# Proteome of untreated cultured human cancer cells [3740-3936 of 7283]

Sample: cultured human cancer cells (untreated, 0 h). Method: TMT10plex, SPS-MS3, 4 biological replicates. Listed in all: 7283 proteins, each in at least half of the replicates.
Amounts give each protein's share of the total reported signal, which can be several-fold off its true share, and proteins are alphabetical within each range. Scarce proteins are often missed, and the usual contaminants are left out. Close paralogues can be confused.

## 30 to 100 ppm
• AASS Alpha-aminoadipic semialdehyde synthase, mitochondrial
• ACTR1B Beta-centractin
• AK4 Adenylate kinase 4, mitochondrial
• AK6 Adenylate kinase isoenzyme 6
• ALDH1A2 Retinal dehydrogenase 2
• ALKBH5 RNA demethylase ALKBH5
• ANKRD28 Serine/threonine-protein phosphatase 6 regulatory ankyrin repeat subunit A
• AP1G1 AP-1 complex subunit gamma-1
• ARMCX3 Armadillo repeat-containing X-linked protein 3
• ASAP1 Arf-GAP with SH3 domain, ANK repeat and PH domain-containing protein 1
• ATOX1 Copper transport protein ATOX1
• BRD9 Bromodomain-containing protein 9
• BRF1 Transcription factor IIIB 90 kDa subunit
• C2CD5 C2 domain-containing protein 5
• C2orf49 Ashwin
• CADM2 Cell adhesion molecule 2
• CBFB Core-binding factor subunit beta
• CBX1 Chromobox protein homolog 1
• CEP350 Centrosome-associated protein 350
• CHMP7 Charged multivesicular body protein 7
• CNTNAP1 Contactin-associated protein 1
• COA6 Cytochrome c oxidase assembly factor 6 homolog
• COG4 Conserved oligomeric Golgi complex subunit 4
• COG5 Conserved oligomeric Golgi complex subunit 5
• COMMD7 COMM domain-containing protein 7
• COPS7B COP9 signalosome complex subunit 7b
• COQ3 Ubiquinone biosynthesis O-methyltransferase, mitochondrial
• COQ5 2-methoxy-6-polyprenyl-1,4-benzoquinol methylase, mitochondrial
• COQ6 Ubiquinone biosynthesis monooxygenase COQ6, mitochondrial
• CRABP2 Cellular retinoic acid-binding protein 2
• CREB1 Cyclic AMP-responsive element-binding protein 1
• CTH Cystathionine gamma-lyase
• CWC25 Pre-mRNA-splicing factor CWC25 homolog
• CWF19L2 CWF19-like protein 2
• CXorf38 Uncharacterized protein CXorf38
• DGCR8 Microprocessor complex subunit DGCR8
• DNAJC1 DnaJ homolog subfamily C member 1
• DNAJC21 DnaJ homolog subfamily C member 21
• DNASE2 Deoxyribonuclease-2-alpha
• DTX3L E3 ubiquitin-protein ligase DTX3L
• EIF2B5 Translation initiation factor eIF2B subunit epsilon
• ERF ETS domain-containing transcription factor ERF
• ERH Enhancer of rudimentary homolog
• ERI1 3'-5' exoribonuclease 1
• FADD FAS-associated death domain protein
• FAM98B Protein FAM98B
• FOXK2 Forkhead box protein K2
• FRYL Protein furry homolog-like
• GCDH Glutaryl-CoA dehydrogenase, mitochondrial
• GLTP Glycolipid transfer protein
• GSTM2 Glutathione S-transferase Mu 2
• HAUS8 HAUS augmin-like complex subunit 8
• HECTD3 E3 ubiquitin-protein ligase HECTD3
• INO80 Chromatin-remodeling ATPase INO80
• KHNYN Protein KHNYN
• KIAA1671 Uncharacterized protein KIAA1671
• KIF18B Kinesin-like protein KIF18B
• KYAT1 Kynurenine--oxoglutarate transaminase 1
• LAMTOR2 Ragulator complex protein LAMTOR2
• LIN54 Protein lin-54 homolog
• LIX1L LIX1-like protein
• MED12 Mediator of RNA polymerase II transcription subunit 12
• MED6 Mediator of RNA polymerase II transcription subunit 6
• MIER2 Mesoderm induction early response protein 2
• MINPP1 Multiple inositol polyphosphate phosphatase 1
• MRC2 C-type mannose receptor 2
• MRPL22 Large ribosomal subunit protein uL22m
• NANP N-acylneuraminate-9-phosphatase
• NCAM2 Neural cell adhesion molecule 2
• NCSTN Nicastrin
• NDEL1 Nuclear distribution protein nudE-like 1
• NFIC Nuclear factor 1 C-type
• NIPSNAP1 Protein NipSnap homolog 1
• NIPSNAP2 Protein NipSnap homolog 2
• NR2C2AP Nuclear receptor 2C2-associated protein
• NSUN6 tRNA (cytosine(72)-C(5))-methyltransferase NSUN6
• OBI1 ORC ubiquitin ligase 1
• OCRL Inositol polyphosphate 5-phosphatase OCRL
• ORC6 Origin recognition complex subunit 6
• PARP14 Protein mono-ADP-ribosyltransferase PARP14
• PDCD6 Programmed cell death protein 6
• POLRMT DNA-directed RNA polymerase, mitochondrial
• PPCS Phosphopantothenate--cysteine ligase
• PRKCD Protein kinase C delta type
• PTGR2 Prostaglandin reductase 2
• PTTG1IP Pituitary tumor-transforming gene 1 protein-interacting protein
• PUM2 Pumilio homolog 2
• RABGAP1L Rab GTPase-activating protein 1-like
• RBIS Ribosomal biogenesis factor
• RBMXL1 RNA binding motif protein, X-linked-like-1
• REXO1 RNA exonuclease 1 homolog
• RHOB Rho-related GTP-binding protein RhoB
• RPA2 Replication protein A 32 kDa subunit
• RPAIN RPA-interacting protein
• RXRB Retinoic acid receptor RXR-beta
• SEPTIN6 Septin-6
• SETD1A Histone-lysine N-methyltransferase SETD1A
• SIPA1 Signal-induced proliferation-associated protein 1
• SLC2A1 Solute carrier family 2, facilitated glucose transporter member 1
• SLC30A1 Proton-coupled zinc antiporter SLC30A1
• SLF2 SMC5-SMC6 complex localization factor protein 2
• SPICE1 Spindle and centriole-associated protein 1
• STAG2 Cohesin subunit SA-2
• STK4 Serine/threonine-protein kinase 4
• SUOX Sulfite oxidase, mitochondrial
• SZT2 KICSTOR complex protein SZT2
• TAB1 TGF-beta-activated kinase 1 and MAP3K7-binding protein 1
• TAF6L TAF6-like RNA polymerase II p300/CBP-associated factor-associated factor 65 kDa subunit 6L
• TBCC Tubulin-specific chaperone C
• TGFBR1 TGF-beta receptor type-1
• THUMPD3 tRNA (guanine(6)-N(2))-methyltransferase THUMP3
• TINF2 TERF1-interacting nuclear factor 2
• TMCO1 Calcium load-activated calcium channel
• TMED8 Protein TMED8
• TONSL Tonsoku-like protein
• TOR1A Torsin-1A
• TRMT10A tRNA methyltransferase 10 homolog A
• TYW3 tRNA wybutosine-synthesizing protein 3 homolog
• UBR2 E3 ubiquitin-protein ligase UBR2
• USP11 Ubiquitin carboxyl-terminal hydrolase 11
• USP19 Ubiquitin carboxyl-terminal hydrolase
• USP25 Ubiquitin carboxyl-terminal hydrolase 25
• WASF2 Actin-binding protein WASF2
• WWTR1 WW domain-containing transcription regulator protein 1
• XPO5 Exportin-5
• XPOT Exportin-T
• XRCC4 DNA repair protein XRCC4
• ZEB1 Zinc finger E-box-binding homeobox 1
• ZFYVE19 Abscission/NoCut checkpoint regulator
• ZMIZ2 Zinc finger MIZ domain-containing protein 2
• ZNF219 Zinc finger protein 219
• ZNF580 Zinc finger protein 580
• ZNF595 Zinc finger protein 595
• ZNHIT6 Box C/D snoRNA protein 1

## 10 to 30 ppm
• ALG5 Dolichyl-phosphate beta-glucosyltransferase
• AP1B1 AP-1 complex subunit beta-1
• ASF1A Histone chaperone ASF1A
• ATPAF1 ATP synthase mitochondrial F1 complex assembly factor 1
• BET1 BET1 homolog
• BLOC1S5 Biogenesis of lysosome-related organelles complex 1 subunit 5
• BRK1 Protein BRICK1
• C19orf47 Uncharacterized protein C19orf47
• CEP41 Centrosomal protein of 41 kDa
• CLP1 Polyribonucleotide 5'-hydroxyl-kinase Clp1
• COG1 Conserved oligomeric Golgi complex subunit 1
• COG6 Conserved oligomeric Golgi complex subunit 6
• COX17 Cytochrome c oxidase copper chaperone
• DOP1A Protein DOP1A
• DPH2 2-(3-amino-3-carboxypropyl)histidine synthase subunit 2
• DUSP3 Dual specificity protein phosphatase 3
• E2F5 Transcription factor E2F5
• EXOG Nuclease EXOG, mitochondrial
• FAM111A Serine protease FAM111A
• FBLN1 Fibulin-1
• FBXL19 F-box/LRR-repeat protein 19
• FBXO2 F-box only protein 2
• FBXO22 F-box only protein 22
• GNS N-acetylglucosamine-6-sulfatase
• H1-4 Histone H1.4
• HAUS3 HAUS augmin-like complex subunit 3
• HS2ST1 Heparan sulfate 2-O-sulfotransferase 1
• IFT27 Intraflagellar transport protein 27 homolog
• JADE1 Protein Jade-1
• LEMD2 LEM domain-containing protein 2
• LIPA Lysosomal acid lipase/cholesteryl ester hydrolase
• MBD1 Methyl-CpG-binding domain protein 1
• MED18 Mediator of RNA polymerase II transcription subunit 18
• MTHFR Methylenetetrahydrofolate reductase (NADPH)
• NFKBIB NF-kappa-B inhibitor beta
• NISCH Nischarin
• PABPN1 Polyadenylate-binding protein 2
• PARVB Beta-parvin
• PAXIP1 PAX-interacting protein 1
• PEA15 Astrocytic phosphoprotein PEA-15
• PHKG2 Phosphorylase b kinase gamma catalytic chain, liver/testis isoform
• PREB Guanine nucleotide-exchange factor SEC12
• PSTPIP2 Proline-serine-threonine phosphatase-interacting protein 2
• QTRT1 Queuine tRNA-ribosyltransferase catalytic subunit 1
• RAB21 Ras-related protein Rab-21
• RBCK1 RanBP-type and C3HC4-type zinc finger-containing protein 1
• RC3H1 Roquin-1
• SERF2 Small EDRK-rich factor 2
• SLC33A1 Acetyl-coenzyme A transporter 1
• SLC4A2 Anion exchange protein 2
• SSX2IP Afadin- and alpha-actinin-binding protein
• TAF12 Transcription initiation factor TFIID subunit 12
• TDP2 Tyrosyl-DNA phosphodiesterase 2
• THEM6 Protein THEM6
• TIMM8B Mitochondrial import inner membrane translocase subunit Tim8 B
• TRIT1 tRNA dimethylallyltransferase
• VHL von Hippel-Lindau disease tumor suppressor
• VPS11 Vacuolar protein sorting-associated protein 11 homolog
• VPS39 Vam6/Vps39-like protein
• WDR83 WD repeat domain-containing protein 83
• YOD1 Ubiquitin thioesterase OTU1
• ZFP36L1 mRNA decay activator protein ZFP36L1
• ZNF451 E3 SUMO-protein ligase ZNF451